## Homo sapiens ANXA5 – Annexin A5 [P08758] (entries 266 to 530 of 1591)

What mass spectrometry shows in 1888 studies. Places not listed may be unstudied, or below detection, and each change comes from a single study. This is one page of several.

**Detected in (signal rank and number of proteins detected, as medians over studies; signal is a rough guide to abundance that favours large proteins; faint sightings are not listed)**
• A1847 cells; rank 67 of 4400 (1 study)
• giant cell tumor of bone cells; rank 85 of 7000 (1 study)
• testis; rank 63 of 3900 (2 studies, 26 to 100)
• RCC4 cells; rank 81 of 6300 (1 study)
• HMC3 cells; rank 92 of 8100 (2 studies, 83 to 100)
• skeletal muscle myotubes; rank 60 of 3400 (2 studies, 11 to 110)
• RKO cells; rank 75 of 5200 (9 studies, middle half 56 to 140)
• ARPE-19 cells; rank 84 of 6600 (2 studies, 51 to 120)
• LM2 cells; rank 89 of 7400 (1 study)
• SQ20B cells; rank 59 of 3200 (1 study)
• NCI-H660 cells; rank 100 of 9500 (1 study)
• lung; rank 56 of 2900 (10 studies, middle half 49 to 83)
• hTERT RPE-1 cells; rank 88 of 7100 (3 studies, 37 to 91)
• rectal cancer; rank 66 of 4000 (1 study)
• renal proximal tubular epithelial cells; rank 91 of 7500 (1 study)
• iPSC-derived skeletal muscle cells; rank 36 of 1200 (1 study)
• adipose tissue mast cells; rank 58 of 3000 (1 study)
• CaOV3 cells; rank 76 of 5000 (1 study)
• HFFF-TERT fibroblasts (Homo sapiens with Human betaherpesvirus 5); rank 90 of 7000 (2 studies, 57 to 120)
• trophectoderm stem cells; rank 59 of 3000 (1 study)
• pancreatic tumor; rank 55 of 2600 (3 studies, 40 to 63)
• enteroids; rank 87 of 6300 (1 study)
• iPSC-derived endothelial cells; rank 90 of 6700 (1 study)
• colorectal tumor; rank 70 of 4000 (5 studies, 28 to 110)
• NCI-H23 cells; rank 82 of 5400 (2 studies, 79 to 84)
• LGG275 astrocytoma cells; rank 81 of 5300 (1 study)
• organotypic epidermis; rank 92 of 6700 (1 study)
• breast tumor; rank 64 of 3200 (9 studies, middle half 37 to 71)
• femoral artery; rank 68 of 3600 (1 study)
• synovial membrane; rank 94 of 7000 (1 study)
• HCA2 fibroblasts; rank 50 of 2000 (1 study)
• HCC38 cells; rank 35 of 960 (1 study)
• carotid artery; rank 40 of 1200 (2 studies, 26 to 53)
• skin tumor; rank 69 of 3500 (2 studies, 26 to 110)
• HUVEC-CS cells; rank 90 of 5900 (1 study)
• Hs 766T cells; rank 58 of 2400 (2 studies, 46 to 69)
• UMRC-2 cells; rank 58 of 2400 (1 study)
• intestinal organoid monolayers (Homo sapiens with microbial community); rank 95 of 6300 (1 study)
• anterior lens capsule; rank 89 of 5500 (1 study)
• A375 cells; rank 90 of 5600 (16 studies, middle half 68 to 150)
• outer annulus fibrosus; rank 47 of 1500 (1 study)
• HPNE cells; rank 62 of 2600 (2 studies, 51 to 73)
• KM12L4a cells; rank 91 of 5600 (1 study)
• glioblastoma tumor; rank 68 of 3100 (1 study)
• epithelium overlying fibroblastic foci; rank 61 of 2500 (1 study)
• MDA-MB-231-LM2 cells; rank 91 of 5600 (1 study)
• adipose-derived stem cells; rank 68 of 3100 (1 study)
• menstrual blood-derived mesenchymal stem cells; rank 44 of 1300 (1 study)
• astrocytes (Homo sapiens with Severe acute respiratory syndrome coronavirus 2); rank 92 of 5600 (1 study)
• prostate; rank 62 of 2500 (5 studies, 42 to 100)
• pancreatic tumor stroma; rank 54 of 1900 (1 study)
• HepG2 cells; rank 95 of 5800 (21 studies, middle half 60 to 150)
• Hs 578T cells; rank 95 of 5800 (1 study)
• tumor interstitial fluid; rank 46 of 1400 (2 studies, 33 to 60)
• fibroblastic foci; rank 56 of 2000 (2 studies, 17 to 95)
• bronchoalveolar lavage fluid; rank 54 of 1800 (5 studies, 35 to 130)
• 786-O cells; rank 51 of 1600 (3 studies, 28 to 52)
• oral squamous cell carcinoma; rank 86 of 4600 (1 study)
• intermediate monocytes; rank 83 of 4100 (1 study)
• monocyte-derived dendritic cells; rank 60 of 2100 (1 study)
• LNCaP AI cells; rank 110 of 6700 (1 study)
• NCI-H2030 cells; rank 98 of 5600 (2 studies, 79 to 120)
• MDA-MB-436 cells; rank 53 of 1600 (1 study)
• MelJuSo cells; rank 94 of 5000 (2 studies, 75 to 110)
• medial ganglionic eminence; rank 37 of 760 (1 study)
• LX-2 cells; rank 110 of 7300 (2 studies, 26 to 200)
• BeWo b30 cells; rank 85 of 4000 (1 study)
• Calu-3 cells (Homo sapiens with Severe acute respiratory syndrome coronavirus 2); rank 120 of 7400 (4 studies, 61 to 230)
• pelvis; rank 99 of 5400 (1 study)
• colon cancer cells; rank 110 of 6100 (1 study)
• CD4+ CAR-T cells; rank 97 of 5100 (1 study)
• chronic lymphocytic leukemia cells; rank 84 of 3800 (3 studies, 75 to 180)
• metastatic tumor; rank 62 of 2100 (1 study)
• C3A cells; rank 80 of 3400 (1 study)
• trophoblast stem cells; rank 99 of 5200 (2 studies, 43 to 160)
• SGBS preadipocytes; rank 70 of 2600 (1 study)
• pancreas; rank 70 of 2600 (7 studies, 12 to 89)
• Burkitt lymphoma tumor; rank 96 of 4900 (1 study)
• stem cell-derived cerebral organoids; rank 100 of 5600 (1 study)
• cortical organoids; rank 96 of 4900 (4 studies, 79 to 290)
• colon submucosa/wall; rank 76 of 3000 (1 study)
• brain; rank 86 of 3800 (7 studies, 21 to 370)
• articular cartilage; rank 35 of 630 (3 studies, 26 to 67)
• breast lobules; rank 42 of 900 (1 study)
• iPSC-derived midbrain dopaminergic neurons; rank 120 of 6800 (2 studies, 93 to 140)
• retina; rank 90 of 4100 (2 studies, 65 to 120)
• ECRF24 cells; rank 81 of 3300 (1 study)
• RD cells (Homo sapiens with Enterovirus A71); rank 72 of 2600 (1 study)
• MKN cells; rank 67 of 2200 (1 study)
• epithelial cells; rank 76 of 2900 (1 study)
• CD8+ T cell clones; rank 77 of 2800 (1 study)
• lentoid bodies; rank 140 of 8700 (1 study)
• honeycomb cyst airway; rank 86 of 3500 (1 study)
• COR-L24 cells; rank 130 of 8500 (1 study)
• kidney tubulointerstitium; rank 120 of 6800 (1 study)
• internal thoracic artery endothelial cells; rank 80 of 3000 (1 study)
• N/TERT keratinocytes; rank 100 of 4700 (1 study)
• HBEC3-KT cells; rank 100 of 4600 (1 study)
• endothelial cells; rank 76 of 2700 (2 studies, 28 to 120)
• ocular surface; rank 59 of 1600 (1 study)
• placenta; rank 59 of 1600 (3 studies, 15 to 72)
• A549 cells (Homo sapiens with Influenza B virus); rank 110 of 5300 (1 study)
• H4 neuroglioma cells; rank 87 of 3500 (1 study)
• breast; rank 70 of 2300 (6 studies, 26 to 100)
• placental villi (Homo sapiens with Zika virus); rank 84 of 3200 (1 study)
• small airway; rank 76 of 2600 (1 study)
• liver spheroids; rank 90 of 3700 (2 studies, 54 to 130)
• colon; rank 78 of 2700 (9 studies, middle half 68 to 110)
• hESC-derived organoids; rank 130 of 7200 (1 study)
• vertebra bone marrow; rank 110 of 5400 (1 study)
• brainstem organoids; rank 82 of 3000 (1 study)
• SCC61 cells; rank 86 of 3300 (1 study)
• MEL202 R625G-DEG cells; rank 130 of 7900 (1 study)
• jejunal enteroids; rank 120 of 6700 (1 study)
• lateral ganglionic eminence; rank 42 of 770 (1 study)
• NCI-H292 cells; rank 68 of 2000 (1 study)
• Purkinje cells; rank 88 of 3400 (1 study)
• myospheres; rank 75 of 2500 (1 study)
• mobilized peripheral blood CD34+ cells; rank 140 of 8300 (1 study)
• metastatic pancreatic ductal adenocarcinoma tumor; rank 130 of 7000 (1 study)
• cerebral organoids; rank 110 of 5400 (9 studies, middle half 38 to 170)
• MCF10A cells; rank 90 of 3400 (11 studies, middle half 68 to 140)
• cerebellar white matter; rank 46 of 890 (1 study)
• 451Lu cells; rank 97 of 4000 (1 study)
• trophectoderm-like cells; rank 140 of 8600 (1 study)
• brain organoids (Homo sapiens with Oropouche virus); rank 110 of 5200 (1 study)
• dorsal subventricular zone; rank 44 of 770 (1 study)
• arterial media; rank 41 of 670 (1 study)
• HMEC-1 cells; rank 92 of 3300 (1 study)
• colorectal adenoma; rank 120 of 5200 (2 studies, 85 to 140)
• left atrium; rank 120 of 5300 (1 study)
• peripheral blood mononuclear cells; rank 120 of 5900 (5 studies, 73 to 340)
• ovarian carcinoma; rank 110 of 4400 (1 study)
• memory T cells; rank 120 of 5500 (1 study)
• upper respiratory tract swabs (Homo sapiens with Severe acute respiratory syndrome coronavirus 2); rank 56 of 1200 (1 study)
• LN-229 cells; rank 72 of 2000 (2 studies, 58 to 85)
• skin-derived mast cells; rank 100 of 4100 (1 study)
• SUM159PT cells; rank 120 of 5600 (6 studies, 47 to 230)
• JHOC-5 cells; rank 130 of 6900 (2 studies, 51 to 220)
• epidermis of skin equivalent; rank 98 of 3700 (1 study)
• OVCAR-3 cells; rank 140 of 7300 (3 studies, 22 to 330)
• uterosacral ligament; rank 48 of 870 (1 study)
• Mono-Mac-6 cells; rank 130 of 6000 (1 study)
• PeTa cells; rank 99 of 3700 (1 study)
• spinal cord; rank 47 of 820 (1 study)
• HGEK-16 gingival keratinocytes (Homo sapiens with Aggregatibacter aphrophilus with Aggregatibacter actinomycetemcomitans); rank 95 of 3300 (1 study)
• PANC-1 cells; rank 100 of 3800 (10 studies, middle half 94 to 210)
• pancreatic stroma; rank 74 of 2000 (1 study)
• HCC827 cells; rank 110 of 4500 (2 studies, 91 to 130)
• 2102Ep cells; rank 94 of 3200 (1 study)
• SW1710 cells; rank 84 of 2500 (1 study)
• placental villi; rank 95 of 3200 (1 study)
• ACHN cells; rank 98 of 3400 (1 study)
• colon mucosa; rank 100 of 3700 (4 studies, 75 to 130)
• BEAS-2B cells; rank 84 of 2500 (3 studies, 60 to 160)
• SU.86.86 cells; rank 150 of 7900 (1 study)
• cultured cancer cells; rank 150 of 8300 (1 study)
• keratinocytes; rank 110 of 4100 (6 studies, 66 to 590)
• WaGa cells (Homo sapiens with Merkel cell polyomavirus); rank 110 of 4200 (1 study)
• pleura; rank 130 of 5500 (1 study)
• aortic valve; rank 110 of 3800 (1 study)
• CD4+CCR6+ T cells; rank 120 of 5000 (1 study)
• Caki-2 cells; rank 78 of 2100 (2 studies, 65 to 92)
• nasal mucosa; rank 84 of 2400 (2 studies, 42 to 130)
• carotid atherosclerotic plaque; rank 94 of 3000 (2 studies, 84 to 100)
• dermal microvascular endothelial cells; rank 140 of 6700 (2 studies, 46 to 240)
• cardiac microtissue; rank 99 of 3300 (1 study)
• U251 cells; rank 130 of 5400 (3 studies, 66 to 190)
• cardiac organoids; rank 120 of 5200 (2 studies, 86 to 160)
• NT2-D1 cells; rank 120 of 4800 (1 study)
• inner limiting membrane; rank 45 of 670 (1 study)
• skin; rank 73 of 1800 (17 studies, middle half 53 to 110)
• A2780 cells; rank 140 of 6100 (4 studies, 71 to 780)
• Huh7 cells; rank 140 of 6500 (14 studies, middle half 52 to 370)
• KM12C cells; rank 140 of 6800 (1 study)
• HGEK-16 gingival keratinocytes (Homo sapiens with Aggregatibacter actinomycetemcomitans); rank 100 of 3300 (1 study)
• pancreatic ductal adenocarcinoma cells; rank 67 of 1400 (1 study)
• TT cells; rank 160 of 8100 (1 study)
• SiHa cells (Homo sapiens with Human papillomavirus type 16); rank 110 of 3900 (1 study)
• ERα-CALUX cells; rank 120 of 4700 (1 study)
• bronchial epithelial cells (Homo sapiens with Severe acute respiratory syndrome-related coronavirus); rank 130 of 5400 (1 study)
• H226 cells; rank 100 of 3100 (1 study)
• MSTO-211H spheroids; rank 34 of 360 (1 study)
• SKM-1 cells; rank 140 of 6000 (1 study)
• neural stem cells; rank 160 of 8400 (2 studies, 73 to 260)
• BT-474 cells; rank 140 of 5800 (4 studies, 48 to 250)
• intrahepatic cholangiocarcinoma cell lines; rank 93 of 2700 (1 study)
• Ewing sarcoma xenograft tumors (Homo sapiens with Mus musculus); rank 140 of 5600 (1 study)
• prostate tumor orthograft (Homo sapiens with Mus musculus); rank 99 of 3000 (1 study)
• SiHa cells; rank 70 of 1400 (1 study)
• HGEK-16 gingival keratinocytes (Homo sapiens with Aggregatibacter aphrophilus); rank 110 of 3300 (1 study)
• epidermal keratinocytes; rank 100 of 2900 (3 studies, 92 to 690)
• SK-N-SH cells (Homo sapiens with West Nile virus); rank 110 of 3200 (1 study)
• UM-UC-3 cells; rank 120 of 4100 (2 studies, 100 to 140)
• A549-hACE2 cells; rank 160 of 6700 (1 study)
• iPSC-derived cardiac cells; rank 160 of 6800 (1 study)
• A375R cells; rank 140 of 5600 (1 study)
• RERF-LC-KJ cells; rank 110 of 3300 (1 study)
• HLE-B3 cells; rank 130 of 4600 (1 study)
• H1792 cells; rank 100 of 2900 (1 study)
• HT-29 cells; rank 160 of 7100 (6 studies, 47 to 350)
• lung fibroblasts on scaffold; rank 38 of 390 (1 study)
• bronchial epithelial cells (Homo sapiens with Severe acute respiratory syndrome coronavirus 2); rank 140 of 5400 (1 study)
• bronchial epithelial cells; rank 120 of 3700 (3 studies, 48 to 120)
• RMG-1 cells; rank 98 of 2500 (1 study)
• AsPC-1 cells; rank 120 of 4000 (3 studies, 110 to 180)
• ventricular zone; rank 99 of 2600 (1 study)
• Caco-2 cells; rank 120 of 4000 (6 studies, 69 to 180)
• NT2 cells; rank 150 of 6100 (2 studies, 40 to 260)
• bladder cancer cell lines; rank 140 of 4900 (1 study)
• uterine fluid; rank 97 of 2400 (1 study)
• endometrium; rank 120 of 4000 (1 study)
• ascending colon; rank 94 of 2300 (1 study)
• T24 cells; rank 130 of 4400 (4 studies, 44 to 170)
• ileum; rank 120 of 3500 (1 study)
• mitral valve; rank 86 of 1900 (2 studies, 49 to 120)
• BT-20 cells; rank 150 of 6000 (2 studies, 60 to 250)
• regulatory T cells; rank 110 of 3100 (1 study)
• MDA-MB-435 cells; rank 90 of 2000 (1 study)
• HCCLM3 cells; rank 150 of 5800 (1 study)
• HEK293 Flp-In cells; rank 180 of 8400 (1 study)
• muscle-tendon tissue; rank 110 of 3000 (1 study)
• WM-266-4 cells; rank 100 of 2500 (1 study)
• alveoli; rank 76 of 1400 (1 study)
• A549-hACE2 cells (Homo sapiens with Severe acute respiratory syndrome coronavirus 2); rank 170 of 6700 (1 study)
• Merkel cell carcinoma xenograft tumor (Homo sapiens with Mus musculus); rank 210 of 11000 (1 study)
• A549 cells; rank 160 of 6200 (32 studies, middle half 100 to 230)
• pancreatic stellate cells; rank 110 of 2600 (2 studies, 19 to 190)
• neural progenitor cells; rank 160 of 5700 (5 studies, 86 to 750)
• ovarian clear cell carcinoma cells; rank 160 of 6100 (1 study)
• right ventricle myocardium; rank 110 of 2600 (1 study)
• KM12 cells; rank 160 of 5500 (2 studies, 150 to 170)
• cerebellar cortex; rank 72 of 1100 (2 studies, 55 to 88)
• SK-N-SH cells (Homo sapiens with Japanese encephalitis virus); rank 120 of 3200 (1 study)
• HGEK-16 gingival keratinocytes; rank 120 of 3100 (1 study)
• BJ fibroblasts; rank 110 of 2500 (1 study)
• intracranial artery; rank 44 of 420 (1 study)
• hippocampal graft (Homo sapiens with Mus musculus); rank 190 of 7600 (1 study)
• sperm; rank 120 of 3300 (8 studies, middle half 98 to 470)
• SET-2 cells; rank 170 of 5900 (1 study)
• luminal progenitor cells; rank 170 of 5800 (1 study)
• A549 cells (Homo sapiens with Severe acute respiratory syndrome coronavirus 2); rank 140 of 4100 (4 studies, 81 to 200)
• HCT-15 cells; rank 170 of 5900 (2 studies, 94 to 240)
• EGI-1 cells; rank 170 of 5800 (1 study)
• CD34+ hematopoietic stem/progenitor cells; rank 180 of 7000 (1 study)
• appendix; rank 99 of 2000 (1 study)
• inner annulus fibrosus; rank 69 of 970 (1 study)
• glomerulus; rank 90 of 1600 (6 studies, 22 to 110)
• THP-1 cells; rank 150 of 4400 (17 studies, middle half 87 to 180)
• peripheral blood AML blasts; rank 170 of 5500 (1 study)
• peripheral blood leukemia cells; rank 170 of 5600 (3 studies, 150 to 260)
• sural nerve; rank 68 of 920 (1 study)
• urinary bladder; rank 120 of 3100 (2 studies, 100 to 150)
• SK-N-SH cells; rank 130 of 3300 (1 study)
• left ventricle myocardium; rank 120 of 2700 (3 studies, 91 to 270)
• OMM2.3 cells; rank 130 of 3300 (1 study)
• HCT116 cells; rank 170 of 5100 (34 studies, middle half 140 to 240)
• MM.1S cells; rank 180 of 5600 (8 studies, middle half 140 to 210)
• Flp-In 293 cells; rank 200 of 7700 (1 study)
• glomeruli; rank 66 of 790 (5 studies, 31 to 100)
• THP-1 cells (Homo sapiens with Semliki Forest virus); rank 160 of 4900 (1 study)
• astrocytes (Homo sapiens with Human immunodeficiency virus 1 with Severe acute respiratory syndrome coronavirus 2); rank 180 of 5600 (1 study)
• induced regulatory T cells; rank 140 of 3500 (1 study)
• induced neurons; rank 180 of 5900 (5 studies, 26 to 430)
• RH36 cells; rank 160 of 4300 (1 study)